Title: CG1910 – RE05782p, Drosophila melanogaster

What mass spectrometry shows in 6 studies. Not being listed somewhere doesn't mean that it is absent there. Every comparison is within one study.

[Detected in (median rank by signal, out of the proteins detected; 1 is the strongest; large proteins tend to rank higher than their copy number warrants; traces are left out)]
head [#780 of 5300 (1 study)]
whole body [#640 of 3100 (1 study)]
S2R+ cells [#770 of 4200 (1 study)]
midgut [#720 of 2400 (1 study)]

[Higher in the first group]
indirect flight muscles of adult Drosophila melanogaster; salm knockdown vs wild type: 1.5× (n=2)

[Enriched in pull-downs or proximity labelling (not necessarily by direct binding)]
NeutrAvidin pull-downs of biotinylated proteins from fat body of Drosophila melanogaster larvae 6 h after wing imaginal disc ablation; cytosolic V5-TurboID vs lacZ without TurboID: quantified only in cytosolic V5-TurboID (n=3)

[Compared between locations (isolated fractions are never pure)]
Drosophila melanogaster; jump muscle vs flight muscle: 1.6× higher (n=2)